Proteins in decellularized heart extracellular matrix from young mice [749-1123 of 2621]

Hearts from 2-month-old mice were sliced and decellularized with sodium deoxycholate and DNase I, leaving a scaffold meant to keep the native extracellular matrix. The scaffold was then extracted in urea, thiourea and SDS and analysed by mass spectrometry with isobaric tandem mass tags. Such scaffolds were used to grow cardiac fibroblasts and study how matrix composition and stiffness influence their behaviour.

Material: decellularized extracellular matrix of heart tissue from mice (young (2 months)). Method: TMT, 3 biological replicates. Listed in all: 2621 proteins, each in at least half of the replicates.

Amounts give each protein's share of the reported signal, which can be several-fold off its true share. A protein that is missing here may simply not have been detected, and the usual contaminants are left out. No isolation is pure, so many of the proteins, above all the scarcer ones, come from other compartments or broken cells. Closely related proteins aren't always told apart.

Glycogenin-1 (Gyg1): 68 ppm; Tumor protein D54 (Tpd52l2): 68 ppm; Glycerol kinase (Gk): 68 ppm; SERPINE1 mRNA-binding protein 1 (Serbp1): 68 ppm; Ras-related protein Rab-21 (Rab21): 68 ppm; Interferon-inducible GTPase 1 (Iigp1): 68 ppm; V-type proton ATPase subunit B, brain isoform (Atp6v1b2): 68 ppm; [Pyruvate dehydrogenase (acetyl-transferring)] kinase isozyme 1, mitochondrial (Pdk1): 67 ppm; Vesicle-trafficking protein SEC22b (Sec22b): 67 ppm.
Malonate--CoA ligase ACSF3, mitochondrial (Acsf3): 67 ppm; Eukaryotic translation initiation factor 1A (Eif1a): 67 ppm; Acyl-coenzyme A thioesterase 2, mitochondrial (Acot2): 67 ppm; Clusterin (Clu): 67 ppm; ATP-dependent Clp protease proteolytic subunit, mitochondrial (Clpp): 67 ppm; Cytoskeleton-associated protein 5 (Ckap5): 67 ppm; SEC23-interacting protein (Sec23ip): 66 ppm; Optic atrophy 3 protein homolog (Opa3): 66 ppm; NADH dehydrogenase [ubiquinone] 1 beta subcomplex subunit 3 (Ndufb3): 66 ppm.
AP2-associated protein kinase 1 (Aak1): 66 ppm; Platelet glycoprotein 4 (Cd36): 66 ppm; Mitochondrial disaggregase (Clpb): 66 ppm; Inositol polyphosphate-5-phosphatase A (Inpp5a): 66 ppm; Translation factor Guf1, mitochondrial (Guf1): 66 ppm; Stromal cell-derived factor 2-like protein 1 (Sdf2l1): 65 ppm; Serine hydroxymethyltransferase, mitochondrial (Shmt2): 65 ppm; Serine/threonine-protein kinase TNNI3K (Tnni3k): 65 ppm; Large ribosomal subunit protein uL11m (Mrpl11): 65 ppm.
Peroxisomal bifunctional enzyme (Ehhadh): 65 ppm; Protein-cysteine N-palmitoyltransferase HHAT-like protein (Hhatl): 65 ppm; Transcription factor BTF3 (Btf3): 65 ppm; Large ribosomal subunit protein bL27m (Mrpl27): 65 ppm; Guanine nucleotide-binding protein G(I)/G(S)/G(T) subunit beta-2 (Gnb2): 65 ppm; Uncharacterized protein C4orf54 homolog (E0CYV9): 65 ppm; Extracellular matrix protein 1 (Ecm1): 64 ppm; RNA-binding protein EWS (Ewsr1): 64 ppm; RNA-binding protein with multiple splicing (Rbpms): 64 ppm.
Inter-alpha-trypsin inhibitor heavy chain H2 (Itih2): 64 ppm; NAD(P)H oxidoreductase RTN4IP1, mitochondrial (Rtn4ip1): 63 ppm; RNA-binding protein 14 (Rbm14): 63 ppm; Optineurin (Optn): 63 ppm; Alpha-1-antitrypsin 1-4 (Serpina1d): 63 ppm; DnaJ homolog subfamily B member 4 (Dnajb4): 63 ppm; Eukaryotic translation initiation factor 4 gamma 2 (Eif4g2): 63 ppm; Peroxiredoxin-4 (Prdx4): 62 ppm; Alpha-sarcoglycan (Sgca): 62 ppm.
Transcription factor BTF3 homolog 4 (Btf3l4): 62 ppm; Multifunctional protein CAD (Cad): 62 ppm; Chymotrypsin-like elastase family member 1 (Cela1): 62 ppm; Peroxidasin homolog (Pxdn): 62 ppm; Septin-2 (Septin2): 62 ppm; Malonyl-CoA decarboxylase, mitochondrial (Mlycd): 61 ppm; Tumor susceptibility gene 101 protein (Tsg101): 61 ppm; Phosphatidate cytidylyltransferase, mitochondrial (Tamm41): 61 ppm; Proteasomal ubiquitin receptor ADRM1 (Adrm1): 61 ppm.
Probable leucine--tRNA ligase, mitochondrial (Lars2): 61 ppm; Lamin-B1 (Lmnb1): 61 ppm; Collagen alpha-1(II) chain (Col2a1): 61 ppm; Golgin subfamily A member 4 (Golga4): 61 ppm; Coronin-6 (Coro6): 61 ppm; Histone-binding protein RBBP7 (Rbbp7): 60 ppm; Cold shock domain-containing protein E1 (Csde1): 60 ppm; Prostaglandin reductase-3 (Ptgr3): 60 ppm; Histone H1.1 (H1-1): 60 ppm.
Very-long-chain (3R)-3-hydroxyacyl-CoA dehydratase 2 (Hacd2): 60 ppm; NADH-cytochrome b5 reductase 3 (Cyb5r3): 60 ppm; Fascin (Fscn1): 60 ppm; Cytochrome b (Mt-Cyb): 60 ppm; Delta(14)-sterol reductase LBR (Lbr): 60 ppm; Cysteine-rich protein 2 (Crip2): 59 ppm; Echinoderm microtubule-associated protein-like 1 (Eml1): 59 ppm; Mitochondrial import inner membrane translocase subunit Tim17-A (Timm17a): 59 ppm; Serine/threonine-protein phosphatase PP1-alpha catalytic subunit (Ppp1ca): 59 ppm.
Cullin-5 (Cul5): 59 ppm; Transmembrane protein 11, mitochondrial (Tmem11): 59 ppm; Threonine--tRNA ligase, mitochondrial (Tars2): 59 ppm; Rab11 family-interacting protein 5 (Rab11fip5): 59 ppm; von Willebrand factor A domain-containing protein 5A (Vwa5a): 59 ppm; Coatomer subunit alpha (Copa): 59 ppm; Phospholamban (Pln): 58 ppm; RNA-binding motif protein, X chromosome (Rbmx): 58 ppm; Ras suppressor protein 1 (Rsu1): 57 ppm.
Large ribosomal subunit protein bL21m (Mrpl21): 57 ppm; ATP-binding cassette sub-family B member 10, mitochondrial (Abcb10): 57 ppm; Barrier-to-autointegration factor (Banf1): 57 ppm; Copper transport protein ATOX1 (Atox1): 57 ppm; AarF domain-containing protein kinase 1 (Adck1): 57 ppm; Dual specificity mitogen-activated protein kinase kinase 4 (Map2k4): 57 ppm; Leiomodin-2 (Lmod2): 57 ppm; 26S proteasome regulatory subunit 8 (Psmc5): 57 ppm; Complement C4-B (C4b): 57 ppm.
Large ribosomal subunit protein mL65 (Mrps30): 57 ppm; Radixin (Rdx): 57 ppm; Transcription elongation factor SPT5 (Supt5h): 57 ppm; Peptidyl-prolyl cis-trans isomerase F, mitochondrial (Ppif): 57 ppm; Charged multivesicular body protein 1B1 (Chmp1b1): 57 ppm; Small ribosomal subunit protein uS11m (Mrps11): 57 ppm; Proteasome activator complex subunit 1 (Psme1): 57 ppm; Peroxiredoxin-like 2A (Prxl2a): 57 ppm; Stress-induced-phosphoprotein 1 (Stip1): 57 ppm.
Coronin-1C (Coro1c): 56 ppm; Dehydrogenase/reductase SDR family member 7C (Dhrs7c): 56 ppm; Cytosolic acyl coenzyme A thioester hydrolase (Acot7): 56 ppm; Transmembrane protein 205 (Tmem205): 56 ppm; Antithrombin-III (Serpinc1): 56 ppm; Serine/threonine-protein phosphatase PP1-beta catalytic subunit (Ppp1cb): 55 ppm; UMP-CMP kinase (Cmpk1): 55 ppm; Transcriptional coactivator YAP1 (Yap1): 55 ppm; Prenylcysteine oxidase 1 (Pcyox1): 55 ppm.
Synaptojanin-1 (Synj1): 55 ppm; Collagen alpha-1(XVI) chain (Col16a1): 55 ppm; Myosin-8 (Myh8): 55 ppm; Dehydrogenase/reductase SDR family member 1 (Dhrs1): 55 ppm; Nuclear pore complex protein Nup93 (Nup93): 55 ppm; Protein PALS2 (Pals2): 54 ppm; Phosphofurin acidic cluster sorting protein 1 (Pacs1): 54 ppm; Peroxisomal trans-2-enoyl-CoA reductase (Pecr): 54 ppm; S-adenosylhomocysteine hydrolase-like protein 1 (Ahcyl1): 54 ppm.
Histone H2AX (H2ax): 54 ppm; Branched-chain alpha-ketoacid dehydrogenase kinase (Bckdk): 54 ppm; Protein flightless-1 homolog (Flii): 54 ppm; Protein FAM210A (Fam210a): 54 ppm; NADH dehydrogenase [ubiquinone] iron-sulfur protein 8, mitochondrial (Ndufs8): 54 ppm; Oxaloacetate tautomerase FAHD1, mitochondrial (Fahd1): 54 ppm; Transcription termination factor 2, mitochondrial (Mterf2): 54 ppm; Hsp90 co-chaperone Cdc37 (Cdc37): 54 ppm; Tripeptidyl-peptidase 2 (Tpp2): 54 ppm.
Nuclear ubiquitous casein and cyclin-dependent kinase substrate 1 (Nucks1): 53 ppm; Actin-related protein 2/3 complex subunit 1A (Arpc1a): 53 ppm; Eukaryotic translation initiation factor 4H (Eif4h): 53 ppm; Isoleucine--tRNA ligase, mitochondrial (Iars2): 53 ppm; Alpha-2-antiplasmin (Serpinf2): 53 ppm; Immunity-related GTPase family M protein 1 (Irgm1): 53 ppm; Mitoregulin (Mtln): 53 ppm; Large ribosomal subunit protein uL16m (Mrpl16): 53 ppm; E3 ubiquitin-protein ligase HECTD1 (Hectd1): 53 ppm.
Vesicle-fusing ATPase (Nsf): 53 ppm; Homer protein homolog 1 (Homer1): 52 ppm; NADH dehydrogenase [ubiquinone] iron-sulfur protein 6, mitochondrial (Ndufs6): 52 ppm; Spliceosome RNA helicase Ddx39b (Ddx39b): 52 ppm; Large ribosomal subunit protein uL24m (Mrpl24): 52 ppm; Histone H2A.Z (H2az1): 52 ppm; Immunoglobulin-binding protein 1 (Igbp1): 52 ppm; Actin-related protein 3 (Actr3): 52 ppm; NEDD8-conjugating enzyme Ubc12 (Ube2m): 52 ppm.
4'-phosphopantetheine phosphatase (Pank4): 52 ppm; 5-oxoprolinase (Oplah): 52 ppm; NADH dehydrogenase [ubiquinone] 1 beta subcomplex subunit 9 (Ndufb9): 52 ppm; Phospholipase A-2-activating protein (Plaa): 51 ppm; Soluble scavenger receptor cysteine-rich domain-containing protein SSC5D (Ssc5d): 51 ppm; Mitochondrial import inner membrane translocase subunit Tim23 (Timm23): 51 ppm; Tyrosine--tRNA ligase, cytoplasmic (Yars1): 51 ppm; Tubulin beta-5 chain (Tubb5): 51 ppm; Protein ERGIC-53 (Lman1): 51 ppm.
Proton-coupled zinc antiporter SLC30A9, mitochondrial (Slc30a9): 50 ppm; Myosin light chain kinase, smooth muscle (Mylk): 50 ppm; Peptidyl-prolyl cis-trans isomerase A (Ppia): 50 ppm; Calnexin (Canx): 50 ppm; Perilipin-3 (Plin3): 50 ppm; Casein kinase I isoform alpha (Csnk1a1): 50 ppm; Sacsin (Sacs): 50 ppm; Aldose reductase-related protein 2 (Akr1b8): 50 ppm; Alpha-protein kinase 3 (Alpk3): 49 ppm.
GTP-binding protein Rheb (Rheb): 49 ppm; 1-acyl-sn-glycerol-3-phosphate acyltransferase gamma (Agpat3): 49 ppm; Mitochondrial outer membrane protein SLC25A46 (Slc25a46): 49 ppm; D-3-phosphoglycerate dehydrogenase (Phgdh): 49 ppm; Muscleblind-like protein 1 (Mbnl1): 48 ppm; Mitochondrial chaperone BCS1 (Bcs1l): 48 ppm; Adenosine kinase (Adk): 48 ppm; Prefoldin subunit 6 (Pfdn6): 48 ppm; CCA tRNA nucleotidyltransferase 1, mitochondrial (Trnt1): 48 ppm.
Annexin A5 (Anxa5): 48 ppm; Mitochondrial-processing peptidase subunit alpha (Pmpca): 48 ppm; Iron-sulfur cluster assembly enzyme ISCU (Iscu): 48 ppm; Adenylate kinase 4, mitochondrial (Ak4): 48 ppm; Probable ATP-dependent RNA helicase DDX17 (Ddx17): 48 ppm; Solute carrier family 25 member 34 (Slc25a34): 48 ppm; Heat shock protein HSP 90-alpha (Hsp90aa1): 48 ppm; Protein transport protein Sec23A (Sec23a): 48 ppm; Fructose-2,6-bisphosphatase TIGAR (Tigar): 48 ppm.
Constitutive coactivator of PPAR-gamma-like protein 1 (FAM120A): 48 ppm; Large ribosomal subunit protein mL37 (Mrpl37): 48 ppm; Chromobox protein homolog 3 (Cbx3): 48 ppm; ERO1-like protein beta (Ero1b): 48 ppm; Histidine--tRNA ligase, mitochondrial (Hars2): 48 ppm; Glycogen [starch] synthase, muscle (Gys1): 48 ppm; Calponin-1 (Cnn1): 48 ppm; Phosphoglucomutase-1 (Pgm1): 47 ppm; Hydroxyacid-oxoacid transhydrogenase, mitochondrial (Adhfe1): 47 ppm.
Multimerin-2 (Mmrn2): 47 ppm; DnaJ homolog subfamily A member 4 (Dnaja4): 47 ppm; NADH dehydrogenase [ubiquinone] 1 beta subcomplex subunit 5, mitochondrial (Ndufb5): 47 ppm; Cullin-3 (Cul3): 47 ppm; ATP-dependent RNA helicase A (Dhx9): 47 ppm; Heterogeneous nuclear ribonucleoprotein A1 (Hnrnpa1): 47 ppm; NADPH-dependent 3-demethoxyubiquinone 3-hydroxylase, mitochondrial (Coq7): 47 ppm; Biglycan (Bgn): 47 ppm; Oxidoreductase NAD-binding domain-containing protein 1 (Oxnad1): 46 ppm.
Matrilin-2 (Matn2): 46 ppm; Growth hormone-inducible transmembrane protein (Ghitm): 46 ppm; 14-3-3 protein zeta/delta (Ywhaz): 46 ppm; C-terminal-binding protein 1 (Ctbp1): 46 ppm; GMP reductase 2 (Gmpr2): 46 ppm; Serine/threonine/tyrosine-interacting-like protein 2 (Styxl2): 46 ppm; Protein phosphatase Mn(2+)-dependent 1K (Ppm1k): 46 ppm; Microtubule-associated protein RP/EB family member 3 (Mapre3): 46 ppm; Glycogen synthase kinase-3 alpha (Gsk3a): 46 ppm.
Complement decay-accelerating factor, GPI-anchored (Cd55): 45 ppm; Metaxin-2 (Mtx2): 45 ppm; Prefoldin subunit 5 (Pfdn5): 45 ppm; Prostaglandin E synthase 3 (Ptges3): 45 ppm; ATP-dependent 6-phosphofructokinase, liver type (Pfkl): 45 ppm; Glycerol-3-phosphate dehydrogenase [NAD(+)], cytoplasmic (Gpd1): 45 ppm; Methylmalonyl-CoA mutase, mitochondrial (Mmut): 45 ppm; Beta-sarcoglycan (Sgcb): 45 ppm; Serine/threonine-protein kinase Nek7 (Nek7): 45 ppm.
Ras-related protein Ral-B (Ralb): 45 ppm; Inositol hexakisphosphate and diphosphoinositol-pentakisphosphate kinase 2 (Ppip5k2): 45 ppm; Ras-related protein Rab-18 (Rab18): 45 ppm; Probable ATP-dependent RNA helicase DDX6 (Ddx6): 44 ppm; Haloacid dehalogenase-like hydrolase domain-containing protein 2 (Hdhd2): 44 ppm; Protein CDV3 (Cdv3): 44 ppm; Adenylyl cyclase-associated protein 1 (Cap1): 44 ppm; Iron-sulfur cluster assembly factor IBA57, mitochondrial (Iba57): 44 ppm; Caveolin-3 (Cav3): 44 ppm.
Collagen alpha-1(XII) chain (Col12a1): 44 ppm; BOS complex subunit NOMO1 (Nomo1): 44 ppm; Brefeldin A-inhibited guanine nucleotide-exchange protein 2 (Arfgef2): 44 ppm; Heat shock-related 70 kDa protein 2 (Hspa2): 44 ppm; Transforming protein RhoA (Rhoa): 44 ppm; ADP-ribosylation factor 3 (Arf3): 44 ppm; E3 ubiquitin-protein ligase HUWE1 (Huwe1): 44 ppm; Maleylacetoacetate isomerase (Gstz1): 43 ppm; Sepiapterin reductase (Spr): 43 ppm.
6-phosphogluconate dehydrogenase, decarboxylating (Pgd): 43 ppm; ATP-binding cassette sub-family F member 3 (Abcf3): 43 ppm; Latent-transforming growth factor beta-binding protein 4 (Ltbp4): 43 ppm; N-acylneuraminate cytidylyltransferase (Cmas): 43 ppm; Syntaxin-5 (Stx5): 43 ppm; Ribosomal protein S6 kinase alpha-3 (Rps6ka3): 43 ppm; Protein S100-A11 (S100a11): 43 ppm; Complement component 1 Q subcomponent-binding protein, mitochondrial (C1qbp): 43 ppm; Phosphoserine aminotransferase (Psat1): 43 ppm.
Cytochrome c oxidase subunit 6B1 (Cox6b1): 42 ppm; Crk-like protein (Crkl): 42 ppm; Carboxylesterase 1D (Ces1d): 42 ppm; Major vault protein (Mvp): 42 ppm; Large ribosomal subunit protein bL19m (Mrpl19): 42 ppm; Inositol monophosphatase 1 (Impa1): 42 ppm; Eukaryotic translation initiation factor 3 subunit J-A (Eif3j1): 42 ppm; Cartilage intermediate layer protein 2 (Cilp2): 42 ppm; Twinfilin-1 (Twf1): 42 ppm.
Methionine--tRNA ligase, mitochondrial (Mars2): 42 ppm; Dolichyl-diphosphooligosaccharide--protein glycosyltransferase subunit STT3A (Stt3a): 41 ppm; Filamin-B (Flnb): 41 ppm; Interferon-induced very large GTPase 1 (Gvin1): 41 ppm; Protein DEK (Dek): 41 ppm; Latent-transforming growth factor beta-binding protein 1 (Ltbp1): 41 ppm; ATP-dependent RNA helicase DHX15 (Dhx15): 41 ppm; KH domain-containing, RNA-binding, signal transduction-associated protein 1 (Khdrbs1): 41 ppm; Arginine and glutamate-rich protein 1 (Arglu1): 41 ppm.
Cytochrome c oxidase assembly protein COX14 (Cox14): 41 ppm; ATP-binding cassette sub-family F member 2 (Abcf2): 41 ppm; Octanoyl-[acyl-carrier-protein]:protein N-octanoyltransferase LIPT2, mitochondrial (Lipt2): 41 ppm; Deoxyuridine 5'-triphosphate nucleotidohydrolase (Dut): 41 ppm; ER membrane protein complex subunit 1 (Emc1): 41 ppm; Centrin-2 (Cetn2): 41 ppm; HBS1-like protein (Hbs1l): 40 ppm; Protein phosphatase 1 regulatory subunit 12B (Ppp1r12b): 40 ppm; RNA transcription, translation and transport factor protein (RTRAF): 40 ppm.
Mitochondrial peptide methionine sulfoxide reductase (Msra): 40 ppm; Nuclear migration protein nudC (Nudc): 40 ppm; Signal transducer and activator of transcription 1 (Stat1): 40 ppm; Isoleucine--tRNA ligase, cytoplasmic (Iars1): 40 ppm; [Pyruvate dehydrogenase (acetyl-transferring)] kinase isozyme 4, mitochondrial (Pdk4): 40 ppm; NADH dehydrogenase [ubiquinone] 1 alpha subcomplex subunit 11 (Ndufa11): 40 ppm; Receptor expression-enhancing protein 5 (Reep5): 40 ppm; Complement factor H (Cfh): 40 ppm; Inter-alpha-trypsin inhibitor heavy chain H5 (Itih5): 40 ppm.
NADH dehydrogenase [ubiquinone] 1 beta subcomplex subunit 6 (Ndufb6): 40 ppm; Vesicle-associated membrane protein-associated protein A (Vapa): 40 ppm; Glycine--tRNA ligase (Gars1): 40 ppm; Zyxin (Zyx): 40 ppm; Guanine nucleotide-exchange factor SEC12 (Preb): 40 ppm; Beta-1-syntrophin (Sntb1): 40 ppm; Pregnancy zone protein (Pzp): 40 ppm; Prefoldin subunit 1 (Pfdn1): 40 ppm; Glutamine--tRNA ligase (Qars1): 40 ppm.
5'-AMP-activated protein kinase catalytic subunit alpha-2 (Prkaa2): 39 ppm; rRNA 2'-O-methyltransferase fibrillarin (Fbl): 39 ppm; UAP56-interacting factor (Fyttd1): 39 ppm; Methanethiol oxidase (Selenbp1): 39 ppm; Collagen alpha-1(XIV) chain (Col14a1): 39 ppm; Fructosamine-3-kinase (Fn3k): 39 ppm; RNA-splicing ligase RtcB homolog (Rtcb): 39 ppm; UPF0598 protein C8orf82 homolog (Q8VE95): 39 ppm; 3'(2'),5'-bisphosphate nucleotidase 1 (Bpnt1): 39 ppm.
NADH dehydrogenase [ubiquinone] 1 alpha subcomplex subunit 3 (Ndufa3): 39 ppm; Pyrroline-5-carboxylate reductase 2 (Pycr2): 39 ppm; Unconventional myosin-Ib (Myo1b): 39 ppm; Leucine--tRNA ligase, cytoplasmic (Lars1): 39 ppm; Cullin-associated NEDD8-dissociated protein 2 (Cand2): 38 ppm; Methylthioribose-1-phosphate isomerase (Mri1): 38 ppm; Protein lin-7 homolog C (Lin7c): 38 ppm; Fibulin-5 (Fbln5): 38 ppm; Calcium/calmodulin-dependent protein kinase type II subunit gamma (Camk2g): 38 ppm.
Band 4.1-like protein 2 (Epb41l2): 38 ppm; Galectin-1 (Lgals1): 38 ppm; Calcium-independent phospholipase A2-gamma (Pnpla8): 38 ppm; Vasodilator-stimulated phosphoprotein (Vasp): 38 ppm; Keratin, type II cytoskeletal 8 (Krt8): 38 ppm; Mitochondrial intermediate peptidase (Mipep): 38 ppm; Translation initiation factor IF-2, mitochondrial (Mtif2): 38 ppm; T-complex protein 1 subunit beta (Cct2): 37 ppm; Alpha-protein kinase 2 (Alpk2): 37 ppm.
Cytosolic non-specific dipeptidase (Cndp2): 37 ppm; RuvB-like 2 (Ruvbl2): 37 ppm; Oxysterol-binding protein 1 (Osbp): 37 ppm; Nucleolysin TIAR (Tial1): 37 ppm; Ras-related protein Rab-12 (Rab12): 37 ppm; Mitochondrial inner membrane protein OXA1L (Oxa1l): 37 ppm; Xaa-Arg dipeptidase (Pm20d2): 37 ppm; Tyrosine--tRNA ligase, mitochondrial (Yars2): 37 ppm; Kynurenine--oxoglutarate transaminase 3 (Kyat3): 37 ppm.
Phosphatidylinositol-binding clathrin assembly protein (Picalm): 37 ppm; Guanylate-binding protein 2 (Gbp2): 37 ppm; Coronin-1B (Coro1b): 37 ppm; Isochorismatase domain-containing protein 2A (Isoc2a): 37 ppm; Inter-alpha-trypsin inhibitor heavy chain H3 (Itih3): 37 ppm; NADH dehydrogenase [ubiquinone] 1 beta subcomplex subunit 10 (Ndufb10): 37 ppm; Heterogeneous nuclear ribonucleoprotein U-like protein 2 (Hnrnpul2): 37 ppm; Lysocardiolipin acyltransferase 1 (Lclat1): 37 ppm; Large ribosomal subunit protein uL15m (Mrpl15): 37 ppm.
Ras-related protein R-Ras2 (Rras2): 37 ppm; Prefoldin subunit 2 (Pfdn2): 36 ppm; Serine--tRNA ligase, cytoplasmic (Sars1): 36 ppm; Cell division control protein 42 homolog (Cdc42): 36 ppm; Serine/threonine-protein phosphatase 2A catalytic subunit alpha isoform (Ppp2ca): 36 ppm; Eukaryotic translation initiation factor 4E (Eif4e): 36 ppm; Signal recognition particle receptor subunit alpha (Srpra): 36 ppm; Protein Hook homolog 3 (Hook3): 36 ppm; ADAMTS-like protein 4 (Adamtsl4): 36 ppm.
Phosphatidylinositol 4-kinase alpha (Pi4ka): 36 ppm; NAD kinase 2, mitochondrial (Nadk2): 36 ppm; Calcyclin-binding protein (Cacybp): 35 ppm; Immunoglobulin kappa constant (Igkc): 35 ppm; Phosphoglucomutase-like protein 5 (Pgm5): 35 ppm; L-2-hydroxyglutarate dehydrogenase, mitochondrial (L2hgdh): 35 ppm; RNA-binding protein FXR1 (Fxr1): 35 ppm; 26S proteasome non-ATPase regulatory subunit 1 (Psmd1): 35 ppm; Synaptic vesicle membrane protein VAT-1 homolog (Vat1): 35 ppm.
Ataxin-2 (Atxn2): 35 ppm; Heterogeneous nuclear ribonucleoprotein D-like (Hnrnpdl): 35 ppm; Glucosamine 6-phosphate N-acetyltransferase (Gnpnat1): 35 ppm; Plasma membrane calcium-transporting ATPase 1 (Atp2b1): 35 ppm; Hormone-sensitive lipase (Lipe): 35 ppm; Stomatin-like protein 2, mitochondrial (Stoml2): 34 ppm; Protein ABHD18 (Abhd18): 34 ppm; NSFL1 cofactor p47 (Nsfl1c): 34 ppm; Ubiquitin-conjugating enzyme E2 N (Ube2n): 34 ppm.
Transmembrane protein 177 (Tmem177): 34 ppm; Ankyrin repeat and SAM domain-containing protein 1A (Anks1a): 34 ppm; NADH dehydrogenase [ubiquinone] 1 beta subcomplex subunit 7 (Ndufb7): 34 ppm; Microtubule-associated protein RP/EB family member 1 (Mapre1): 34 ppm; Wolframin (Wfs1): 34 ppm; Large ribosomal subunit protein uL22m (Mrpl22): 34 ppm; Inorganic pyrophosphatase 2, mitochondrial (Ppa2): 34 ppm; [Pyruvate dehydrogenase [acetyl-transferring]]-phosphatase 1, mitochondrial (Pdp1): 34 ppm; Glutathione S-transferase Mu 1 (Gstm1): 33 ppm.
Large ribosomal subunit protein uL1m (Mrpl1): 33 ppm; Cullin-1 (Cul1): 33 ppm; Stalled ribosome sensor GCN1 (Gcn1): 33 ppm; Pseudouridylate synthase RPUSD4, mitochondrial (Rpusd4): 33 ppm; Small ribosomal subunit protein uS2 (Rpsa): 33 ppm; High mobility group protein B1 (Hmgb1): 33 ppm.